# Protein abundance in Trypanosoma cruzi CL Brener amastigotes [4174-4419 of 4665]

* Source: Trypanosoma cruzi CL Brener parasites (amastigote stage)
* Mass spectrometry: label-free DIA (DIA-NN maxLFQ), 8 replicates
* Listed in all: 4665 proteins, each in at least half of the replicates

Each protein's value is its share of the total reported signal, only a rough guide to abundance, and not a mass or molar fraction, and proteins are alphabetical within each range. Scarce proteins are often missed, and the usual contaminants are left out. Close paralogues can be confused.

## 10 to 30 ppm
* Tc00.1047053416143.10 Metallopeptidase, putative
* Tc00.1047053503521.50 UTP--glucose-1-phosphate uridylyltransferase
* Tc00.1047053503555.20 Uncharacterized protein
* Tc00.1047053503789.20 Transmembrane protein
* Tc00.1047053503805.30 Uncharacterized protein
* Tc00.1047053503823.40 Glycosyl hydrolase-like protein, putative
* Tc00.1047053504017.70 Uncharacterized protein
* Tc00.1047053504055.20 Transmembrane protein
* Tc00.1047053504105.40 Conserved oligomeric Golgi complex subunit 6
* Tc00.1047053504123.40 G domain-containing protein
* Tc00.1047053504427.180 WW domain-containing protein
* Tc00.1047053504427.190 Uncharacterized protein
* Tc00.1047053504643.30 Ubiquitin-conjugating enzyme E2 H
* Tc00.1047053504741.250 mitogen-activated protein kinase kinase
* Tc00.1047053504797.20 COX assembly mitochondrial protein
* Tc00.1047053505009.49 GOLD domain-containing protein
* Tc00.1047053506009.80 General transcription factor IIH subunit 4
* Tc00.1047053506155.99 MRH domain-containing protein
* Tc00.1047053506211.20 EF-hand domain-containing protein
* Tc00.1047053506263.30 D-isomer specific 2-hydroxyacid dehydrogenase-protein, putative
* Tc00.1047053506297.320 Methyltransferase
* Tc00.1047053506321.330 Uncharacterized protein
* Tc00.1047053506337.10 Vacuolar protein sorting-associated protein-like, putative
* Tc00.1047053506367.89 Uncharacterized protein
* Tc00.1047053506459.250 PUB domain-containing protein
* Tc00.1047053506469.120 Uncharacterized protein
* Tc00.1047053506495.10 tRNA N(3)-methylcytidine methyltransferase
* Tc00.1047053506529.130 Uncharacterized protein
* Tc00.1047053506581.50 Uncharacterized protein
* Tc00.1047053506591.30 Band 7 domain-containing protein
* Tc00.1047053506627.40 Uncharacterized protein
* Tc00.1047053506941.194 Uncharacterized protein
* Tc00.1047053506961.25 Trans-sialidase, putative
* Tc00.1047053507009.90 Iron-sulfur cluster assembly protein, putative
* Tc00.1047053507053.110 IC97/Casc1 N-terminal domain-containing protein
* Tc00.1047053507063.280 Uncharacterized protein
* Tc00.1047053507077.40 P21-C-terminal region-binding protein
* Tc00.1047053507081.70 Pseudouridine synthase RsuA/RluA-like domain-containing protein
* Tc00.1047053507093.50 Nucleoporin
* Tc00.1047053507513.110 WW domain-containing protein
* Tc00.1047053507615.70 Deoxyhypusine hydroxylase
* Tc00.1047053507667.11 GPI ethanolamine phosphate transferase 3
* Tc00.1047053507669.20 Uncharacterized protein
* Tc00.1047053507723.90 PSP1 C-terminal domain-containing protein
* Tc00.1047053507771.80 Protein HGH1 homolog
* Tc00.1047053507951.15 EGF-like domain-containing protein
* Tc00.1047053508153.370 SAM-dependent MTase RsmB/NOP-type domain-containing protein
* Tc00.1047053508175.50 Uncharacterized protein
* Tc00.1047053508181.80 Uncharacterized protein
* Tc00.1047053508199.30 Polymerase nucleotidyl transferase domain-containing protein
* Tc00.1047053508199.90 Uncharacterized protein
* Tc00.1047053508209.150 ER membrane protein complex subunit 7 beta-sandwich domain-containing protein
* Tc00.1047053508267.10 ATP-grasp domain-containing protein
* Tc00.1047053508277.110 Phosphodiesterase
* Tc00.1047053508307.140 Transmembrane protein
* Tc00.1047053508317.80 alpha-1,2-Mannosidase
* Tc00.1047053508351.50 Rho-like GTP binding protein, putative
* Tc00.1047053508409.90 Basal body protein
* Tc00.1047053508625.150 L-ribulokinase, putative
* Tc00.1047053508737.40 Uncharacterized protein
* Tc00.1047053508839.60 ADP-ribosylation factor-like protein 6
* Tc00.1047053508879.110 Uncharacterized protein
* Tc00.1047053508879.70 2Fe-2S ferredoxin-type domain-containing protein
* Tc00.1047053508909.330 Protein kinase, putative
* Tc00.1047053509061.20 B box-type domain-containing protein
* Tc00.1047053509099.20 Dual specificity protein phosphatase
* Tc00.1047053509157.210 Uncharacterized protein
* Tc00.1047053509203.30 Hd phosphohydrolase family protein
* Tc00.1047053509429.130 Trichohyalin-plectin-homology domain-containing protein
* Tc00.1047053509495.30 Trans-sialidase, putative
* Tc00.1047053509529.19 Dispersed gene family protein 1 (DGF-1), putative
* Tc00.1047053509537.90 Nodulin-like domain-containing protein
* Tc00.1047053509625.30 Coiled-coil domain-containing protein
* Tc00.1047053509641.20 3'-phosphate/5'-hydroxy nucleic acid ligase
* Tc00.1047053509825.20 Cilia- and flagella-associated protein 58 central coiled coil domain-containing protein
* Tc00.1047053509937.10 polynucleotide adenylyltransferase
* Tc00.1047053509939.10 Uncharacterized protein
* Tc00.1047053509951.40 Uncharacterized protein
* Tc00.1047053510087.90 Uncharacterized protein
* Tc00.1047053510091.90 Uncharacterized protein
* Tc00.1047053510143.30 Arf-GAP domain-containing protein
* Tc00.1047053510301.70 J domain-containing protein
* Tc00.1047053510303.270 Uncharacterized protein
* Tc00.1047053510311.60 Uncharacterized protein
* Tc00.1047053510329.30 Treble clef zinc finger domain-containing protein
* Tc00.1047053510359.180 Uncharacterized protein
* Tc00.1047053510431.120 Uncharacterized protein
* Tc00.1047053510519.20 Uncharacterized protein
* Tc00.1047053510533.150 Right handed beta helix domain-containing protein
* Tc00.1047053510645.30 3,2-trans-enoyl-CoA isomerase, mitochondrial, putative
* Tc00.1047053510647.10 Uncharacterized protein
* Tc00.1047053510661.70 J domain-containing protein
* Tc00.1047053510747.80 RRM domain-containing protein
* Tc00.1047053511277.10 DNA-directed RNA polymerase II, putative
* Tc00.1047053511283.170 U3 small nucleolar RNA-associated protein 14
* Tc00.1047053511317.70 RNA-binding protein
* Tc00.1047053511389.90 Large ribosomal subunit protein mL43
* Tc00.1047053511507.50 GPI mannosyltransferase 1
* Tc00.1047053511517.10 Uncharacterized protein
* Tc00.1047053511517.80 Replication factor C, subunit 2, putative
* Tc00.1047053511589.40 EF-hand domain-containing protein
* Tc00.1047053511647.50 Uncharacterized protein
* Tc00.1047053511737.60 SH3 domain-containing protein
* Tc00.1047053511751.210 Flavoprotein domain-containing protein
* Tc00.1047053511807.160 C3H1-type domain-containing protein
* Tc00.1047053511815.10 Uncharacterized protein
* Tc00.1047053511823.14 Uncharacterized protein
* Tc00.1047053511925.10 Uncharacterized protein

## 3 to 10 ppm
* Tc00.1047053407477.44 Uncharacterized protein
* Tc00.1047053448567.9 Dynein heavy chain, putative
* Tc00.1047053503471.10 Protein tyrosine phosphatase PRL-1
* Tc00.1047053503515.14 Ubiquitin-conjugating enzyme E2, putative
* Tc00.1047053503579.20 Leucine-rich repeat protein (LRRP)
* Tc00.1047053503657.50 RING-type domain-containing protein
* Tc00.1047053503719.30 CCDC81 HU domain-containing protein
* Tc00.1047053503923.20 Thioredoxin domain-containing protein
* Tc00.1047053503945.40 6-phosphogluconolactonase
* Tc00.1047053504045.100 Tetratricopeptide repeat protein 29
* Tc00.1047053504057.150 Right handed beta helix domain-containing protein
* Tc00.1047053504103.10 Uncharacterized protein
* Tc00.1047053504147.180 Alternative oxidase
* Tc00.1047053504147.340 Immunodominant antigen
* Tc00.1047053504149.30 Heat shock protein-like protein
* Tc00.1047053504179.20 Uncharacterized protein
* Tc00.1047053504343.30 Retrotransposon hot spot (RHS) protein, putative
* Tc00.1047053505943.40 Uncharacterized protein
* Tc00.1047053506123.60 Leucine-rich repeat protein (LRRP)
* Tc00.1047053506211.180 Protein kinase, putative
* Tc00.1047053506227.210 DUF4200 domain-containing protein
* Tc00.1047053506241.60 Kinesin, putative
* Tc00.1047053506367.170 Uncharacterized protein
* Tc00.1047053506367.40 Uncharacterized protein
* Tc00.1047053506401.240 Clp1 P-loop domain-containing protein
* Tc00.1047053506419.30 Uncharacterized protein
* Tc00.1047053506527.4 Uncharacterized protein
* Tc00.1047053506559.260 RNA helicase
* Tc00.1047053506583.4 non-specific serine/threonine protein kinase
* Tc00.1047053506629.20 Pre-rRNA-processing protein TSR2
* Tc00.1047053506679.30 C2 domain-containing protein
* Tc00.1047053506679.40 mitogen-activated protein kinase kinase
* Tc00.1047053506685.10 Trafficking protein particle complex subunit 11 domain-containing protein
* Tc00.1047053506755.110 Amino acid aldolase
* Tc00.1047053506755.20 Paraflagellar rod component, putative
* Tc00.1047053506775.140 Sec20 C-terminal domain-containing protein
* Tc00.1047053506797.10 B30.2/SPRY domain-containing protein
* Tc00.1047053506857.80 Kinesin, putative
* Tc00.1047053506859.130 Uncharacterized protein
* Tc00.1047053506925.460 Uncharacterized protein
* Tc00.1047053506941.30 DUF155 domain-containing protein
* Tc00.1047053507007.34 Uncharacterized protein
* Tc00.1047053507017.140 Zn-finger protein, putative
* Tc00.1047053507019.130 Uncharacterized protein
* Tc00.1047053507023.70 CRAL-TRIO domain-containing protein
* Tc00.1047053507089.230 Uncharacterized protein
* Tc00.1047053507641.64 Uncharacterized protein
* Tc00.1047053507641.80 5'-3' exonuclease XRND, putative
* Tc00.1047053507681.130 Abnormal spindle-like microcephaly-associated protein ASH domain-containing protein
* Tc00.1047053507693.5 Tryptophanyl-tRNA synthetase
* Tc00.1047053507711.270 Uncharacterized protein
* Tc00.1047053507739.30 SET domain-containing protein
* Tc00.1047053507765.50 MIT domain-containing protein
* Tc00.1047053507887.30 Endonuclease/exonuclease/phosphatase domain-containing protein
* Tc00.1047053507913.10 Uncharacterized protein
* Tc00.1047053507933.20 Uncharacterized protein
* Tc00.1047053507941.40 RNase III domain-containing protein
* Tc00.1047053507949.69 DNA-directed RNA polymerase 2, RPB12 subunit
* Tc00.1047053507965.10 adenylate cyclase
* Tc00.1047053508051.40 Uncharacterized protein
* Tc00.1047053508079.10 Uncharacterized protein
* Tc00.1047053508207.80 Mini-chromosome maintenance complex-binding protein
* Tc00.1047053508277.290 Rab-GAP TBC domain-containing protein
* Tc00.1047053508323.110 Uncharacterized protein
* Tc00.1047053508323.40 Uncharacterized protein
* Tc00.1047053508323.84 peptidylprolyl isomerase
* Tc00.1047053508387.160 Phosphatidylinositol 4-phosphate 5-kinase
* Tc00.1047053508461.174 Splicing factor 3B subunit 10
* Tc00.1047053508461.340 Chromosome passenger complex (CPC) protein INCENP N terminal
* Tc00.1047053508479.250 Membrane-bound acid phosphatase 2, putative
* Tc00.1047053508479.310 Ubiquitin-like domain-containing protein
* Tc00.1047053508479.370 Syntaxin
* Tc00.1047053508525.20 Uncharacterized protein
* Tc00.1047053508547.20 Bms1-type G domain-containing protein
* Tc00.1047053508567.100 RNA-binding protein
* Tc00.1047053508583.10 18S rRNA (guanine(1575)-N(7))-methyltransferase Bud23 C-terminal domain-containing protein
* Tc00.1047053508641.80 J domain-containing protein
* Tc00.1047053508661.20 Ubiquitin-ribosomal protein eL40 fusion protein
* Tc00.1047053508707.70 Transmembrane protein
* Tc00.1047053508741.190 Ribosome biogenesis protein SLX9
* Tc00.1047053508741.270 RNA-editing complex protein MP81, putative
* Tc00.1047053508813.70 Uncharacterized protein
* Tc00.1047053508817.80 Aurora kinase
* Tc00.1047053508891.40 Uncharacterized protein
* Tc00.1047053508919.100 Uncharacterized protein
* Tc00.1047053508919.30 Uncharacterized protein
* Tc00.1047053509017.24 Endonuclease/exonuclease/phosphatase domain-containing protein
* Tc00.1047053509053.100 non-specific serine/threonine protein kinase
* Tc00.1047053509161.110 J domain-containing protein
* Tc00.1047053509161.50 A-kinase anchor protein 7-like phosphoesterase domain-containing protein
* Tc00.1047053509211.10 Uncharacterized protein
* Tc00.1047053509395.70 Uncharacterized protein
* Tc00.1047053509669.150 Uncharacterized protein
* Tc00.1047053509693.40 DUF4833 domain-containing protein
* Tc00.1047053509717.100 Membrane-bound acid phosphatase 2, putative
* Tc00.1047053509717.50 Uncharacterized protein
* Tc00.1047053509733.60 Uncharacterized protein
* Tc00.1047053509745.40 Uncharacterized protein
* Tc00.1047053509767.100 Uncharacterized protein
* Tc00.1047053509805.140 Uncharacterized protein
* Tc00.1047053509809.10 Electron transfer protein, putative
* Tc00.1047053509913.30 Cfap43 second beta-propeller domain-containing protein
* Tc00.1047053509979.40 RanBP2-type domain-containing protein
* Tc00.1047053510101.310 Uncharacterized protein
* Tc00.1047053510101.380 EF-hand domain-containing protein
* Tc00.1047053510155.120 NEDD8-activating enzyme E1 catalytic subunit
* Tc00.1047053510187.110 Mitochondrial ribosomal protein S18
* Tc00.1047053510283.40 Serine/threonine-protein phosphatase PGAM5, mitochondrial
* Tc00.1047053510357.110 Uncharacterized protein
* Tc00.1047053510439.10 Heat shock protein 70, putative
* Tc00.1047053510507.60 Ion transport domain-containing protein
* Tc00.1047053510509.9 Uncharacterized protein
* Tc00.1047053510515.110 Ribosomal protein S9
* Tc00.1047053510519.120 Uncharacterized protein
* Tc00.1047053510533.110 Uncharacterized protein
* Tc00.1047053510645.20 Nuclear transcription factor, putative
* Tc00.1047053510681.20 Myosin heavy chain kinase A, putative
* Tc00.1047053510729.180 SET domain-containing protein
* Tc00.1047053510731.80 J domain-containing protein
* Tc00.1047053510743.90 CCHC-type domain-containing protein
* Tc00.1047053510877.90 CNNM transmembrane domain-containing protein
* Tc00.1047053510879.150 Thioredoxin domain-containing protein
* Tc00.1047053510899.30 P21-C-terminal region-binding protein
* Tc00.1047053510903.20 Uncharacterized protein
* Tc00.1047053511003.221 Cleavage and polyadenylation specificity factor, putative
* Tc00.1047053511217.120 Cyclophilin, putative
* Tc00.1047053511245.170 Uncharacterized protein
* Tc00.1047053511391.210 EF-hand domain-containing protein
* Tc00.1047053511461.4 Uncharacterized protein
* Tc00.1047053511479.30 Ribosome biogenesis protein NSA1
* Tc00.1047053511499.10 MI domain-containing protein
* Tc00.1047053511523.30 Myosin motor domain-containing protein
* Tc00.1047053511589.170 Oxidoreductase, putative
* Tc00.1047053511649.120 Thioredoxin domain-containing protein
* Tc00.1047053511671.120 Uncharacterized protein
* Tc00.1047053511819.30 Uncharacterized protein
* Tc00.1047053511895.60 Uncharacterized protein
* Tc00.1047053511903.220 Uncharacterized protein